# Protein composition of mouse cerebrospinal fluid

Cerebrospinal fluid was drawn from young and old mice by puncture of the cisterna magna, and cells were removed by centrifugation. These are the untreated halves of a limited proteolysis experiment, in which a parallel portion of each sample was briefly digested with proteinase K to probe protein structure. Here the water-treated portions from all animals are considered together.

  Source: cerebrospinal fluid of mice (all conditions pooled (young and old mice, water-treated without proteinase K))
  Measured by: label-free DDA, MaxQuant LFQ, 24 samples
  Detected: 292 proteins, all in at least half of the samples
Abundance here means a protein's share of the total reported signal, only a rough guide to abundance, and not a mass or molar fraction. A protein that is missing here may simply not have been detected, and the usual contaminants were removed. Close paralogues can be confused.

rank	gene name	protein	share (ppm)	detected in
1	Alb	Albumin	400000	24/24
2	Ttr	Transthyretin	170000	24/24
3	Tf	Serotransferrin	85000	24/24
4	Ptgds	Prostaglandin-H2 D-isomerase	55000	24/24
5	Serpina3k	Serine (or cysteine) peptidase inhibitor, clade A, member 3K	43000	24/24
6	Serpina1c	Serine (or cysteine) peptidase inhibitor, clade A, member 1C	24000	24/24
7	Hpx	Hemopexin	24000	24/24
8	Enpp2	Autotaxin	22000	24/24
9	Apoe	Apolipoprotein E	14000	24/24
10	Cst3	Cystatin-C	8400	24/24
11	Ces1c	Carboxylesterase 1C	8300	24/24
12	C3	Complement C3	6400	24/24
13	Serpina1d	Alpha-1-antitrypsin 1-4	6100	24/24
14	Apoa1	Apolipoprotein A-I	5700	24/24
15	Pzp	Pregnancy zone protein	4900	24/24
16	Chgb	Secretogranin-1	4300	24/24
17	Ckb	Creatine kinase B-type	4100	24/24
18	Gc	Vitamin D-binding protein	3900	24/24
19	Sparcl1	SPARC-like protein 1	3800	24/24
20	Agt	Angiotensinogen	3000	24/24
21	Mug1	Murinoglobulin-1	2700	24/24
22	Cp	Ceruloplasmin	2400	24/24
23	Apoa4	Apolipoprotein A-IV	2200	24/24
24	Hp	Haptoglobin	2000	24/24
25	Orm1	Alpha-1-acid glycoprotein 1	1800	24/24
26	Scg2	Secretogranin-2	1800	24/24
27	A2m	Alpha-2-macroglobulin-P	1800	24/24
28	Sod1	Superoxide dismutase [Cu-Zn]	1800	24/24
29	Kng1	Kininogen-1	1600	24/24
30	Serpina1e	Alpha-1-antitrypsin 1-5	1500	24/24
31	Chga	Chromogranin-A	1300	24/24
32	Serpinc1	Antithrombin-III	1300	24/24
33	C4b	Complement C4-B	1100	24/24
34	Serpina1b	Alpha-1-antitrypsin 1-2	1100	24/24
35	Ahsg	Alpha-2-HS-glycoprotein	1100	24/24
36	Pkm	Pyruvate kinase PKM	1100	24/24
37	Scg3	Secretogranin-3	1000	24/24
38	Hexb	Beta-hexosaminidase subunit beta	890	24/24
39	Pvalb	Parvalbumin alpha	880	24/24
40	Psap	Prosaposin	870	24/24
41	Ighg2b	Immunoglobulin heavy constant gamma 2B	800	24/24
42	Actg1	Actin, cytoplasmic 2	790	24/24
43	Ctss	Cathepsin S	790	24/24
44	Ncam1	Neural cell adhesion molecule 1	720	24/24
45	Cfh	Complement factor H	720	24/24
46	Ctsb	Cathepsin B	710	24/24
47	Mup20	Major urinary protein 20	680	24/24
48	App	Amyloid-beta precursor protein	660	24/24
49	Plg	Plasminogen	660	24/24
50	Tpi1	Triosephosphate isomerase	650	24/24
51	Lrg1	Leucine-rich HEV glycoprotein	640	24/24
52	Cfb	Complement factor B	630	24/24
53	Gsn	Gelsolin	600	24/24
54	Got1	Aspartate aminotransferase, cytoplasmic	570	24/24
55	Macf1	Microtubule-actin cross-linking factor 1, isoforms 1/2/3/4	570	21/24
56	Igkc	Immunoglobulin kappa constant	550	24/24
57	Ighg2c	Ig gamma-2A chain C region secreted form	540	24/24
58	Serpinf1	Pigment epithelium-derived factor	520	24/24
59	Clu	Clusterin	500	24/24
60	Csf1r	Macrophage colony-stimulating factor 1 receptor	500	24/24
61	Scg5	Neuroendocrine protein 7B2	500	22/24
62	Mdh1	Malate dehydrogenase, cytoplasmic	460	24/24
63	Gstm1	Glutathione S-transferase Mu 1	460	24/24
64	Apoa2	Apolipoprotein A-II	430	22/24
65	Penk	Proenkephalin-A	420	22/24
66	Thy1	Thy-1 membrane glycoprotein	420	24/24
67	Clstn1	Calsyntenin-1	420	24/24
68	Ywhaz	14-3-3 protein zeta/delta	410	24/24
69	Serpina3n	Serine (or cysteine) peptidase inhibitor, clade A, member 3N	410	24/24
70	Coch	Cochlin	400	24/24
71	Nrcam	Neuronal cell adhesion molecule	400	24/24
72	Eno1	Alpha-enolase	390	24/24
73	B2m	Beta-2-microglobulin	370	23/24
74	Vgf	Neurosecretory protein VGF	370	24/24
75	Cntn1	Contactin-1	360	24/24
76	Fn1	Fibronectin	350	24/24
77	Ppia	Peptidyl-prolyl cis-trans isomerase A	340	24/24
78	Mup17	Major urinary protein 17	340	24/24
79	Ctsd	Cathepsin D	340	24/24
80	Fga	Fibrinogen alpha chain	320	24/24
81	Ntm	Neurotrimin	320	24/24
82	Cfd	Complement factor D	320	24/24
83	Ighm	Immunoglobulin heavy constant mu	300	23/24
84	Ldhb	L-lactate dehydrogenase B chain	300	24/24
85	Cpe	Carboxypeptidase E	290	24/24
86	Ighg1	Ig gamma-1 chain C region secreted form	280	24/24
87	Mup3	Major urinary protein 3	270	24/24
88	Serpina6	Corticosteroid-binding globulin	260	24/24
89	Eno2	Gamma-enolase	240	24/24
90	Apoh	Beta-2-glycoprotein 1	240	24/24
91	Gpr37l1	G-protein coupled receptor 37-like 1	240	23/24
92	Aplp1	Amyloid beta precursor like protein 1	230	24/24
93	Opcml	Opioid binding protein/cell adhesion molecule-like	230	24/24
94	Ighg3	Ig gamma-3 chain C region	220	24/24
95	Lgals3bp	Galectin-3-binding protein	220	24/24
96	Nell2	Protein kinase C-binding protein NELL2	220	24/24
97	Pgk1	Phosphoglycerate kinase 1	220	24/24
98	Ywhae	14-3-3 protein epsilon	190	24/24
99	Pltp	Phospholipid transfer protein	190	24/24
100	Sparc	SPARC	190	24/24
101	Aldoa	Fructose-bisphosphate aldolase A	190	24/24
102	Lyz2	Lysozyme C-2	180	24/24
103	Epdr1	Mammalian ependymin-related protein 1	180	24/24
104	Gpi	Glucose-6-phosphate isomerase	180	24/24
105	Itih3	Inter-alpha-trypsin inhibitor heavy chain H3	170	17/24
106	Serpini1	Neuroserpin	170	24/24
107	Inhca	Inhibitor of carbonic anhydrase	170	24/24
108	Ighv1-26	Ig heavy chain V region AC38 205.12	170	24/24
109	Serping1	Plasma protease C1 inhibitor	160	24/24
110	Rbp4	Retinol-binding protein 4	160	24/24
111	Pglyrp1	Peptidoglycan recognition protein 1	160	24/24
112	Pebp1	Phosphatidylethanolamine-binding protein 1	150	22/24
113	Cpq	Carboxypeptidase Q	150	24/24
114	Selenbp1/Selenbp2	Methanethiol oxidase	150	24/24
115	Apod	Apolipoprotein D	140	24/24
116	Hspg2	Basement membrane-specific heparan sulfate proteoglycan core protein	140	24/24
117	Azgp1	Zinc-alpha-2-glycoprotein	140	24/24
118	Aldh1a1	Aldehyde dehydrogenase 1A1	130	24/24
119	Cntn2	Contactin-2	130	24/24
120	Spock1	Testican-1	130	18/24
121	Egfr	Epidermal growth factor receptor	120	24/24
122	Prdx6	Peroxiredoxin-6	120	23/24
123	Afm	Afamin	120	24/24
124	Ctsl	Procathepsin L	120	22/24
125	Cfi	Complement factor I	110	24/24
126	Fetub	Fetuin-B	110	24/24
127	Gpx3	Glutathione peroxidase 3	100	23/24
128	Ptprn2	Receptor-type tyrosine-protein phosphatase N2	100	23/24
129	Fam3c	Protein FAM3C	97	23/24
130	Ldha	L-lactate dehydrogenase A chain	96	24/24
131	Qsox1	Sulfhydryl oxidase 1	96	24/24
132	Apoc3	Apolipoprotein C-III	95	24/24
133	Pdxk	Pyridoxal kinase	93	24/24
134	Man2b1	Lysosomal alpha-mannosidase	92	24/24
135	Enpp5	Ectonucleotide pyrophosphatase/phosphodiesterase family member 5	89	24/24
136	Clstn3	Calsyntenin-3	87	19/24
137	Aldoc	Fructose-bisphosphate aldolase C	87	24/24
138	Gstp1/Gstp2	Glutathione S-transferase P 1	81	24/24
139	Glo1	Lactoylglutathione lyase	81	20/24
140	Sez6l2	Seizure 6-like protein 2	79	24/24
141	Isyna1	Inositol-3-phosphate synthase 1	78	22/24
142	Tcn2	Transcobalamin-2	76	24/24
143	C5	Complement C5	76	24/24
144	Sema7a	Semaphorin-7A	75	24/24
145	Chl1	Neural cell adhesion molecule L1-like protein	74	24/24
146	Serpinf2	Alpha-2-antiplasmin	74	23/24
147	Npc2	NPC intracellular cholesterol transporter 2	74	19/24
148	Kng2	Kininogen 2	73	19/24
149	Crp	C-reactive protein	72	23/24
150	Hspa8/Hspa2/Hspa1l/…	Heat shock cognate 71 kDa protein	72	24/24
151	C7	Complement component C7	71	24/24
152	Ces1b	Carboxylic ester hydrolase	70	24/24
153	Uba52/Rps27a/Ubb/…	Ubiquitin-ribosomal protein eL40 fusion protein	69	17/24
154	C8g	Complement component C8 gamma chain	67	24/24
155	Reln	Reelin	66	23/24
156	Cacna2d1	Voltage-dependent calcium channel subunit alpha-2/delta-1	65	24/24
157	Ctsz	Cathepsin Z	64	18/24
158	Lsamp	Limbic system-associated membrane protein	63	23/24
159	Ace	Angiotensin-converting enzyme	61	23/24
160	Ca2	Carbonic anhydrase 2	61	22/24
161	Rbp1	Retinol-binding protein 1	60	22/24
162	Ctsa	Lysosomal protective protein	60	22/24
163	P01645	Ig kappa chain V-V region HP 93G7	59	23/24
164	Pla2g7	Platelet-activating factor acetylhydrolase	59	19/24
165	Fbln1	Fibulin-1	58	23/24
166	Lyve1	Lymphatic vessel endothelial hyaluronic acid receptor 1	57	23/24
167	Vtn	Vitronectin	57	23/24
168	Pfn1	Profilin-1	57	20/24
169	Ptprz1	Receptor-type tyrosine-protein phosphatase zeta	56	21/24
170	Orm2	Alpha-1-acid glycoprotein 2	56	16/24
171	Dkk3	Dickkopf-related protein 3	56	24/24
172	Igkv4-55	Ig kappa chain V-VI region NQ2-6.1	56	17/24
173	Ywhag	14-3-3 protein gamma	55	21/24
174	Akr1b1	Aldo-keto reductase family 1 member B1	54	23/24
175	Nrxn3	Neurexin-3	53	22/24
176	Igkv4-57	Immunoglobulin kappa variable 4-57	53	23/24
177	Ptma	Prothymosin alpha	52	20/24
178	Ggh	Gamma-glutamyl hydrolase	51	24/24
179	Ddt	D-dopachrome decarboxylase	51	21/24
180	Crtac1	Cartilage acidic protein 1	51	24/24
181	Bcan	Brevican core protein	51	22/24
182	Omg	Oligodendrocyte-myelin glycoprotein	51	21/24
183	C8a	Complement component C8 alpha chain	50	23/24
184	Spp1	Osteopontin	50	19/24
185	Pgam1	Phosphoglycerate mutase 1	49	22/24
186	Il1rap	Interleukin-1 receptor accessory protein	48	19/24
187	Amy1/Amy2a5	Alpha-amylase 1	48	24/24
188	Cdh13	Cadherin-13	48	24/24
189	Pnp	Purine nucleoside phosphorylase	47	20/24
190	Itih2	Inter-alpha-trypsin inhibitor heavy chain H2	47	24/24
191	Fgb	Fibrinogen beta chain	46	24/24
192	Igkv5-43	Immunoglobulin kappa chain variable 5-43	44	22/24
193	Mif	Macrophage migration inhibitory factor	43	22/24
194	Aldh1a2	Retinal dehydrogenase 2	42	23/24
195	Glul	Glutamine synthetase	41	22/24
196	Lifr	Leukemia inhibitory factor receptor	41	23/24
197	Calb1	Calbindin	40	24/24
198	Sirpa	Tyrosine-protein phosphatase non-receptor type substrate 1	39	23/24
199	Cadm4	Cell adhesion molecule 4	38	22/24
200	Ids	Iduronate 2-sulfatase	38	22/24
201	Atp6ap1	V-type proton ATPase subunit S1	37	23/24
202	Cdh2	Cadherin-2	37	18/24
203	Igkv1-110	Ig kappa chain V-II region 26-10	37	24/24
204	Ogn	Mimecan	36	17/24
205	Anxa5	Annexin A5	35	16/24
206	Nsg1	Neuronal vesicle trafficking-associated protein 1	34	16/24
207	Txn	Thioredoxin	34	21/24
208	Pcp4	Calmodulin regulator protein PCP4	33	23/24
209	Igkv3-2	Ig kappa chain V-III region MOPC 70	33	21/24
210	Gapdh	Glyceraldehyde-3-phosphate dehydrogenase	33	21/24
211	Lum	Lumican	32	23/24
212	Gdi2	Rab GDP dissociation inhibitor beta	32	24/24
213	Ambp	Protein AMBP	32	24/24
214	Gstm2/Gstm4	Glutathione S-transferase Mu 2	31	24/24
215	Arhgdia	Rho GDP-dissociation inhibitor 1	31	22/24
216	Igkv5-48	Immunoglobulin kappa variable 5-48	31	23/24
217	Clec3b	Tetranectin	29	21/24
218	Gfap	Glial fibrillary acidic protein	28	20/24
219	Col1a1	Collagen alpha-1(I) chain	28	14/24
220	Tuba1c/Tuba1a/Tuba1b	Tubulin alpha-1C chain	28	19/24
221	Lgals1	Galectin-1	27	21/24
222	Apcs	Serum amyloid P-component	27	18/24
223	Chi3l1	Chitinase-3-like protein 1	27	16/24
224	Igkv6-17	Immunoglobulin kappa variable 6-17	27	20/24
225	Serpina7	Thyroxine-binding globulin	26	24/24
226	Igkv5-39	Immunoglobulin kappa variable 5-39	26	23/24
227	Itih1	Inter-alpha-trypsin inhibitor heavy chain H1	25	19/24
228	Gm2a	Ganglioside GM2 activator	24	18/24
229	Pld3	5'-3' exonuclease PLD3	24	22/24
230	Uchl1	Ubiquitin carboxyl-terminal hydrolase isozyme L1	24	22/24
231	Col1a2	Collagen alpha-2(I) chain	23	20/24
232	Neo1	Neogenin	23	23/24
233	Ighv5-17	Ig heavy chain V region 6.96	22	23/24
234	Ywhaq	14-3-3 protein theta	22	17/24
235	Sez6l	Seizure 6-like protein	22	19/24
236	C8b	Complement component C8 beta chain	22	24/24
237	Epha4	Ephrin type-A receptor 4	22	20/24
238	P01843	Ig lambda-1 chain C region	21	20/24
239	Prdx2	Peroxiredoxin-2	20	18/24
240	F2	Prothrombin	20	24/24
241	Agrn	Agrin	20	24/24
242	F12	Coagulation factor XII	19	18/24
243	Pik3ip1	Phosphoinositide-3-kinase-interacting protein 1	19	23/24
244	Hrg	Histidine-rich glycoprotein	19	21/24
245	Klkb1	Plasma kallikrein	19	23/24
246	Extl2	Exostosin-like 2	18	18/24
247	Ppic	Peptidyl-prolyl cis-trans isomerase C	18	23/24
248	Hexa	Beta-hexosaminidase subunit alpha	18	23/24
249	Nlgn2/Nlgn4l/Nlgn3/…	Neuroligin-2	18	22/24
250	Nrxn1	Neurexin-1	18	18/24
251	Uba1/Uba1y	Ubiquitin-like modifier-activating enzyme 1	17	22/24
252	Sod3	Extracellular superoxide dismutase [Cu-Zn]	17	18/24
253	Ckm	Creatine kinase M-type	17	13/24
254	Gdi1	Rab GDP dissociation inhibitor alpha	17	21/24
255	Gas6	Growth arrest-specific protein 6	17	19/24
256	Cpn2	Carboxypeptidase N subunit 2	16	20/24
257	Lrrc4b	Leucine-rich repeat-containing protein 4B	16	22/24
258	Serpind1	Heparin cofactor 2	16	23/24
259	Ccn3	CCN family member 3	16	18/24
260	Acyp1	Acylphosphatase-1	16	21/24
261	Fgg	Fibrinogen gamma chain	15	20/24
262	Igha	Ig alpha chain C region	15	18/24
263	Nptx1	Neuronal pentraxin-1	14	19/24
264	Ache	Acetylcholinesterase	14	15/24
265	Igkv12-46	Immunoglobulin kappa variable 12-46	13	20/24
266	C6	Complement component C6	13	21/24
267	Ywhah	14-3-3 protein eta	13	17/24
268	Aplp2	Amyloid beta precursor like protein 2	12	13/24
269	Pon1	Serum paraoxonase/arylesterase 1	12	15/24
270	Gpld1	Phosphatidylinositol-glycan-specific phospholipase D	12	20/24
271	Ighv14-2	Immunoglobulin heavy variable 14-2	11	14/24
272	Pgm1	Phosphoglucomutase-1	9.6	20/24
273	Serpina3m	Serine protease inhibitor A3M	9.2	15/24
274	Igkv8-30	Immunoglobulin kappa chain variable 8-30	8.8	20/24
275	Ighv3-6	Ig heavy chain V region 3-6	8.4	19/24
276	Ighv1-19	Immunoglobulin heavy variable V1-19	8.1	16/24
277	Bcl9	B-cell CLL/lymphoma 9 protein	8	12/24
278	Gsta4	Glutathione S-transferase A4	7.8	15/24
279	C9	Complement component C9	7.4	14/24
280	Igkv13-85	Immunoglobulin kappa chain variable 13-85	7.1	16/24
281	Ighv10-1	Immunoglobulin heavy variable 10-1	5.1	16/24
282	Cd5l	CD5 antigen-like	4.9	14/24
283	Ighv5-9-1	Immunoglobulin heavy variable 5-9-1	4.6	16/24
284	Ighv1-69	Ig heavy chain V region 3	3.9	15/24
285	Ighv9-3	Immunoglobulin heavy variable V9-3	3.6	13/24
286	P01672	Ig kappa chain V-III region PC 7940	3	14/24
287	P01638	Ig kappa chain V-V region L6	2.8	13/24
288	Ighv1-39	Immunoglobulin heavy variable 1-39	2.7	15/24
289	Igkv1-135	Immunoglobulin kappa variable 1-135	2.7	18/24
290	Ighv6-3	Ig heavy chain V-III region E109	2.6	20/24
291	Ighv5-16	Immunoglobulin heavy variable 5-16	2.2	13/24
292	Igkv8-24	Immunoglobulin kappa chain variable 8-24	2.1	13/24

Albumin leads, followed by transthyretin, which the choroid plexus secretes, and prostaglandin-H2 D-isomerase (beta-trace), a hallmark CSF protein made by the leptomeninges. Cystatin-C, autotaxin and apolipoprotein E also rank high, alongside secretogranins and chromogranin-A released from neurons. Values are each protein's share of the total measured protein signal, not absolute amounts.